## DDX17 RNA helicase, Equus caballus [A0A3Q2H9C5]

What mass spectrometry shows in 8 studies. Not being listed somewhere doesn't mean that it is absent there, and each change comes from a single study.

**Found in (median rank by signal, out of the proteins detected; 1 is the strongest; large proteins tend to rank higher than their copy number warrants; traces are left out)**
  myofibroblasts — no. 160 of 3200 (1 study)
  endometrium — no. 250 of 2000 (1 study)
  dental pulp — no. 270 of 880 (1 study)
  articular cartilage — no. 570 of 3000 (1 study)
  right atrium — no. 750 of 3900 (2 studies, 380 to 1100)
  deep digital flexor tendon — no. 800 of 3900 (1 study)
  superficial digital flexor tendon — no. 910 of 4600 (1 study)
  left ventricle — no. 810 of 3600 (2 studies, 400 to 1200)
  common digital extensor tendon — no. 850 of 3800 (1 study)
  right ventricle — no. 1100 of 4600 (1 study)
  left atrium — no. 1100 of 3100 (3 studies, 360 to 1100)